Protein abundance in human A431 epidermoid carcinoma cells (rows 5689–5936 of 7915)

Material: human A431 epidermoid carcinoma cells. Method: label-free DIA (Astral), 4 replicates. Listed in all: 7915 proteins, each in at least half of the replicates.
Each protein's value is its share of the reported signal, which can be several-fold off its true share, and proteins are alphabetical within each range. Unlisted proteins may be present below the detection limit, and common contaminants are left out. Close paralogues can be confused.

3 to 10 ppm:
- ACAD8 Isobutyryl-CoA dehydrogenase, mitochondrial
- ACOX3 Peroxisomal acyl-coenzyme A oxidase 3
- ACTBL2 Beta-actin-like protein 2
- AFF1 AF4/FMR2 family member 1
- AGO1 Protein argonaute-1
- AGO4/AGO3/AGO1 Protein argonaute-4
- AKAP10 A-kinase anchor protein 10, mitochondrial
- ALAD Delta-aminolevulinic acid dehydratase
- ALG10/ALG10B Dol-P-Glc:Glc(2)Man(9)GlcNAc(2)-PP-Dol alpha-1,2-glucosyltransferase
- ALKBH1 Nucleic acid dioxygenase ALKBH1
- ANGEL2 Protein angel homolog 2
- ANK3 Ankyrin-3
- ANKRD50 Ankyrin repeat domain-containing protein 50
- ANKRD54 Ankyrin repeat domain-containing protein 54
- AP4M1 AP-4 complex subunit mu-1
- AP4S1 AP-4 complex subunit sigma-1
- ARB2A Cotranscriptional regulator ARB2A
- ARHGAP10 Rho GTPase-activating protein 10
- ARHGEF40 Rho guanine nucleotide exchange factor 40
- ARL8A ADP-ribosylation factor-like protein 8A
- ARNT Aryl hydrocarbon receptor nuclear translocator
- ARVCF Splicing regulator ARVCF
- ASB6 Ankyrin repeat and SOCS box protein 6
- ASPM Abnormal spindle-like microcephaly-associated protein
- ATG13 Autophagy-related protein 13
- ATG2B Autophagy-related protein 2 homolog B
- ATP13A1 Endoplasmic reticulum transmembrane helix translocase
- ATP7A Copper-transporting ATPase 1
- ATP8B1 Phospholipid-transporting ATPase IC
- B3GNT2 N-acetyllactosaminide beta-1,3-N-acetylglucosaminyltransferase 2
- BASP1 Brain acid soluble protein 1
- BCOR BCL-6 corepressor
- BRD7 Bromodomain-containing protein 7
- C1GALT1 Glycoprotein-N-acetylgalactosamine 3-beta-galactosyltransferase 1
- C1GALT1C1 C1GALT1-specific chaperone 1
- C1orf226 Uncharacterized protein C1orf226
- CACNA1E Voltage-dependent R-type calcium channel subunit alpha-1E
- CAMSAP3 Calmodulin-regulated spectrin-associated protein 3
- CASP9 Caspase-9
- CBLC E3 ubiquitin-protein ligase CBL-C
- CBR4 3-oxoacyl-[acyl-carrier-protein] reductase
- CCDC120 Coiled-coil domain-containing protein 120
- CCDC71L Coiled-coil domain-containing protein 71L
- CCDC88C Protein Daple
- CCDC97 Coiled-coil domain-containing protein 97
- CD68 Macrosialin
- CDCA7L Cell division cycle-associated 7-like protein
- CENPC Centromere protein C
- CEP192 Centrosomal protein of 192 kDa
- CFAP45 Cilia- and flagella-associated protein 45
- CGGBP1 CGG triplet repeat-binding protein 1
- CLDN1 Claudin-1
- CLDN12 Claudin-12
- CLOCK Circadian locomoter output cycles protein kaput
- CMC2 COX assembly mitochondrial protein 2 homolog
- COQ4 Ubiquinone biosynthesis protein COQ4 homolog, mitochondrial
- COQ8B Atypical kinase COQ8B, mitochondrial
- CREBBP CREB-binding protein
- CWF19L2 CWF19-like protein 2
- CXXC1 CXXC-type zinc finger protein 1
- DCUN1D4 DCN1-like protein 4
- DGCR8 Microprocessor complex subunit DGCR8
- DIPK1A Divergent protein kinase domain 1A
- DIPK2A Divergent protein kinase domain 2A
- DIS3L DIS3-like exonuclease 1
- DIS3L2 DIS3-like exonuclease 2
- DNAAF2 Protein kintoun
- DOP1B Protein DOP1B
- DPH6 Diphthine--ammonia ligase
- DPY19L4 Probable C-mannosyltransferase DPY19L4
- DVL2 Segment polarity protein dishevelled homolog DVL-2
- DVL3 Segment polarity protein dishevelled homolog DVL-3
- EFEMP1 EGF-containing fibulin-like extracellular matrix protein 1
- EIF4EBP1 Eukaryotic translation initiation factor 4E-binding protein 1
- ENDOG Endonuclease G, mitochondrial
- ENTPD2 Ectonucleoside triphosphate diphosphohydrolase 2
- EOGT EGF domain-specific O-linked N-acetylglucosamine transferase
- EP300 Histone acetyltransferase p300
- EPM2AIP1 EPM2A-interacting protein 1
- ERBB2 Receptor tyrosine-protein kinase erbB-2
- ESS2 Splicing factor ESS-2 homolog
- EVI5L EVI5-like protein
- F8A1 40-kDa huntingtin-associated protein
- FAM83G Protein FAM83G
- FASTKD1 FAST kinase domain-containing protein 1, mitochondrial
- FBXO9 F-box only protein 9
- FBXW9 F-box/WD repeat-containing protein 9
- FEM1B Protein fem-1 homolog B
- FGFBP1 Fibroblast growth factor-binding protein 1
- FHIP1A FHF complex subunit HOOK-interacting protein 1A
- FNBP1 Formin-binding protein 1
- FOXP4 Forkhead box protein P4
- FRMD8 FERM domain-containing protein 8
- GMEB2 Glucocorticoid modulatory element-binding protein 2
- GNA12 Guanine nucleotide-binding protein subunit alpha-12
- GPAT3 Glycerol-3-phosphate acyltransferase 3
- GPATCH2 G patch domain-containing protein 2
- GPN3 GPN-loop GTPase 3
- GPRIN1 G protein-regulated inducer of neurite outgrowth 1
- GRAMD4 GRAM domain-containing protein 4
- GTSE1 G2 and S phase-expressed protein 1
- HAUS1 HAUS augmin-like complex subunit 1
- HCAR2 Hydroxycarboxylic acid receptor 2
- HERPUD2 Homocysteine-responsive endoplasmic reticulum-resident ubiquitin-like domain member 2 protein
- HFE Hereditary hemochromatosis protein
- HID1 Protein HID1
- HMG20B SWI/SNF-related matrix-associated actin-dependent regulator of chromatin subfamily E member 1-related
- HPSE Heparanase
- ICMT Protein-S-isoprenylcysteine O-methyltransferase
- IL17RA Interleukin-17 receptor A
- IMPACT Protein IMPACT
- INPP5B Type II inositol 1,4,5-trisphosphate 5-phosphatase
- IQCB1 IQ calmodulin-binding motif-containing protein 1
- JMJD1C Probable JmjC domain-containing histone demethylation protein 2C
- KAT6A Histone acetyltransferase KAT6A
- KBTBD4 Kelch repeat and BTB domain-containing protein 4
- KCNK1 Potassium channel subfamily K member 1
- KDM5C Lysine-specific demethylase 5C
- KLHDC3 Kelch domain-containing protein 3
- KLHL36 Kelch-like protein 36
- KMT2D Histone-lysine N-methyltransferase 2D
- L3HYPDH Trans-3-hydroxy-L-proline dehydratase
- LDAF1 Lipid droplet assembly factor 1
- LDAH Lipid droplet-associated hydrolase
- LENG8 Leukocyte receptor cluster member 8
- LRG1 Leucine-rich alpha-2-glycoprotein
- LTO1 Protein LTO1 homolog
- MAGI3 Membrane-associated guanylate kinase, WW and PDZ domain-containing protein 3
- MANEA Glycoprotein endo-alpha-1,2-mannosidase
- MATN2 Matrilin-2
- MBOAT2 Membrane-bound glycerophospholipid O-acyltransferase 2
- MGA MAX gene-associated protein
- MGST3 Glutathione S-transferase 3, mitochondrial
- MIS18BP1 Mis18-binding protein 1
- MTFR2 Mitochondrial fission regulator 2
- MTM1 Myotubularin
- MX1 Interferon-induced GTP-binding protein Mx1
- MYCBP c-Myc-binding protein
- NABP2 SOSS complex subunit B1
- NBEAL2 Neurobeachin-like protein 2
- NCOA7 Nuclear receptor coactivator 7
- NDUFAF3 NADH dehydrogenase [ubiquinone] 1 alpha subcomplex assembly factor 3
- NDUFAF6 NADH dehydrogenase (ubiquinone) complex I, assembly factor 6
- NEK1 Serine/threonine-protein kinase Nek1
- NEK7 Serine/threonine-protein kinase Nek7
- NF2 Merlin
- NFYA Nuclear transcription factor Y subunit alpha
- NRBF2 Nuclear receptor-binding factor 2
- NSL1 Kinetochore-associated protein NSL1 homolog
- OMA1 Metalloendopeptidase OMA1, mitochondrial
- OSGEPL1 tRNA N6-adenosine threonylcarbamoyltransferase, mitochondrial
- OXSM 3-oxoacyl-[acyl-carrier-protein] synthase, mitochondrial
- PAAT ATPase PAAT
- PANX1 Pannexin-1
- PDSS1 All trans-polyprenyl-diphosphate synthase PDSS1
- PDZD8 PDZ domain-containing protein 8
- PEDS1 Plasmanylethanolamine desaturase 1
- PI4K2B Phosphatidylinositol 4-kinase type 2-beta
- PIAS3 E3 SUMO-protein ligase PIAS3
- PIGX GPI alpha-1,4-mannosyltransferase I, stabilizing subunit
- PIK3R1 Phosphatidylinositol 3-kinase regulatory subunit alpha
- PIK3R3 Phosphatidylinositol 3-kinase regulatory subunit gamma
- PJA2 E3 ubiquitin-protein ligase Praja-2
- PLA2G15 Lysosomal phospholipase A and acyltransferase
- PLPP2 Phospholipid phosphatase 2
- POGLUT3 Protein O-glucosyltransferase 3
- POLR3G DNA-directed RNA polymerase III subunit RPC7
- POMK Protein O-mannose kinase
- POMP Proteasome maturation protein
- PPCDC Phosphopantothenoylcysteine decarboxylase
- PPP1R12C Protein phosphatase 1 regulatory subunit 12C
- PRELID1 PRELI domain-containing protein 1, mitochondrial
- PTEN Phosphatidylinositol 3,4,5-trisphosphate 3-phosphatase and dual-specificity protein phosphatase PTEN
- RAB24 Ras-related protein Rab-24
- RABGAP1L Rab GTPase-activating protein 1-like
- RAD54B DNA repair and recombination protein RAD54B
- RASAL1 RasGAP-activating-like protein 1
- RASSF7 Ras association domain-containing protein 7
- RFX5 DNA-binding protein RFX5
- RREB1 Ras-responsive element-binding protein 1
- RSPRY1 RING finger and SPRY domain-containing protein 1
- RUFY2 RUN and FYVE domain-containing protein 2
- RUNDC1 RUN domain-containing protein 1
- RUNX2 Runt-related transcription factor 2
- RXRB Retinoic acid receptor RXR-beta
- SEC14L1 SEC14-like protein 1
- SERINC3 Serine incorporator 3
- SGK3 Serine/threonine-protein kinase Sgk3
- SH3D19 SH3 domain-containing protein 19
- SIN3B Paired amphipathic helix protein Sin3b
- SLC39A11 Zinc transporter ZIP11
- SLC6A6 Sodium- and chloride-dependent taurine transporter
- SMARCA2 SWI/SNF-related matrix-associated actin-dependent regulator of chromatin subfamily A member 2
- SMARCAL1 SWI/SNF-related matrix-associated actin-dependent regulator of chromatin subfamily A-like protein 1
- SMARCD1 SWI/SNF-related matrix-associated actin-dependent regulator of chromatin subfamily D member 1
- SMIM7 Small integral membrane protein 7
- SNTA1 Alpha-1-syntrophin
- SNX33 Sorting nexin-33
- SPATA20 Spermatogenesis-associated protein 20
- SPTBN2 Spectrin beta chain, non-erythrocytic 2
- SUMO1 Small ubiquitin-related modifier 1
- SYTL1 Synaptotagmin-like protein 1
- TAF8 Transcription initiation factor TFIID subunit 8
- TANC2 Protein TANC2
- TBC1D10A TBC1 domain family member 10A
- TDP1 Tyrosyl-DNA phosphodiesterase 1
- TEX2 Testis-expressed protein 2
- THEM4 Acyl-coenzyme A thioesterase THEM4
- TIMP2 Metalloproteinase inhibitor 2
- TINAGL1 Tubulointerstitial nephritis antigen-like
- TMC4 Voltage-gated chloride channel TMC4
- TMEM131 Transmembrane protein 131
- TMEM160 Transmembrane protein 160
- TMEM181 Transmembrane protein 181
- TMEM259 Membralin
- TMEM65 Transmembrane protein 65
- TMEM68 DGAT1/2-independent enzyme synthesizing storage lipids
- TMLHE Trimethyllysine dioxygenase, mitochondrial
- TMT1A Thiol S-methyltransferase TMT1A
- TOB2 Protein Tob2
- TOP3A DNA topoisomerase 3-alpha
- TRIM22 E3 ubiquitin-protein ligase TRIM22
- TRIM24 Transcription intermediary factor 1-alpha
- TRMT61B tRNA (adenine(58)-N(1))-methyltransferase, mitochondrial
- TRPM4 Transient receptor potential cation channel subfamily M member 4
- TSC2 Tuberin
- TTL Tubulin--tyrosine ligase
- UBP1 Upstream-binding protein 1
- UBTD2/UBTD1 Ubiquitin domain-containing protein 2
- USP54 Ubiquitin carboxyl-terminal hydrolase 54
- VARS2 Valine--tRNA ligase, mitochondrial
- VEZT Vezatin
- VMA22 Vacuolar ATPase assembly protein VMA22
- VSIR V-type immunoglobulin domain-containing suppressor of T-cell activation
- VSNL1 Visinin-like protein 1
- WDCP WD repeat and coiled-coil-containing protein
- WDR24 GATOR2 complex protein WDR24
- WDR62 WD repeat-containing protein 62
- WDR83 WD repeat domain-containing protein 83
- WFS1 Wolframin
- XPC DNA repair protein complementing XP-C cells
- ZBTB7A Zinc finger and BTB domain-containing protein 7A
- ZCCHC10 Zinc finger CCHC domain-containing protein 10
- ZDHHC20 Palmitoyltransferase ZDHHC20
- ZMYM1 Zinc finger MYM-type protein 1
- ZNF281 Zinc finger protein 281
- ZNF428 Zinc finger protein 428
- ZNF629 Zinc finger protein 629